PA4880, Bacterioferritin, Pseudomonas aeruginosa

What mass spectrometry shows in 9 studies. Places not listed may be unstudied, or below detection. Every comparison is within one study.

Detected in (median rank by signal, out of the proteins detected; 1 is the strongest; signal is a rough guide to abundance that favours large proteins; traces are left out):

- cultured cells — #890 of 3300 (7 studies, 190 to 1800)
- cultured cells (Pseudomonas aeruginosa with Pseudomonas phage WCHPA-P1) — #1800 of 3400 (1 study)
- cultured cells (Pseudomonas aeruginosa with Pseudomonas phage phiKZ) — #2000 of 3300 (1 study)

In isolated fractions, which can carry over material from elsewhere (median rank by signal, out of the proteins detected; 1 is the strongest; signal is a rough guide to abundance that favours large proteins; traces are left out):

- cultured cells, cell surface — #260 of 930 (1 study)

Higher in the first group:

- Pseudomonas aeruginosa clinical isolate LESB58 grown in cation-adjusted Mueller-Hinton broth; aztreonam (4 h) vs untreated 4 h control: 1.6× (n=4)
- Pseudomonas aeruginosa cultured in LB medium to early stationary phase; oxaborole-resistant mutant 5 vs wild type: 1.8× (n=4)
- Pseudomonas aeruginosa cultured in LB medium to early stationary phase; oxaborole-resistant mutant 7 vs wild type: 1.8× (n=4)
- Pseudomonas aeruginosa PAO1 cells; 10 µM D3 vs DMSO: 1.7× (n=4)

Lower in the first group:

- Pseudomonas aeruginosa clinical isolate LESB58 grown in cation-adjusted Mueller-Hinton broth; hydrogen peroxide (2 h) vs untreated 2 h control: 51× (n=4)